# Toxoplasma gondii TGGT1_232410 (PDI family protein)

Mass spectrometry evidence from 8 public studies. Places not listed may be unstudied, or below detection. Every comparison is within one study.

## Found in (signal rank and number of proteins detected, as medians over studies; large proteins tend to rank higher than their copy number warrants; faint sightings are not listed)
* cultured cells — rank 81 of 2600 (1 study)
* tachyzoites — rank 130 of 4400 (3 studies, 130 to 230)

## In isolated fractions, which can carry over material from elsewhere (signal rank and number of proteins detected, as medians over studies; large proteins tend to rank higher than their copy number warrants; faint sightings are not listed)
* tachyzoites, cytoskeleton — rank 13 of 980 (1 study)

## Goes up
* Toxoplasma gondii infection vs uninfected — cultured human cells — quantified only in infected (n=6)
* iron depletion (deferoxamine) vs control — Toxoplasma gondii GT1 tachyzoites purified from infected human foreskin fibroblast cultures — 1.7x (n=3)

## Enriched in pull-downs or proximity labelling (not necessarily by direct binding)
* CGP-TurboID biotinylation vs parental strain without TurboID — streptavidin pull-downs from Toxoplasma gondii RH tachyzoites grown in human fibroblasts — quantified only in CGP-TurboID (n=3)
* FRM1-TurboID biotinylation vs parental strain without TurboID — streptavidin pull-downs from Toxoplasma gondii RH tachyzoites grown in human fibroblasts — quantified only in FRM1-TurboID (n=3)
* TgTEP-TurboID vs wild type, 30 min biotin — streptavidin pull-downs of biotinylated proteins from Toxoplasma gondii RH tachyzoites — 10x (n=3)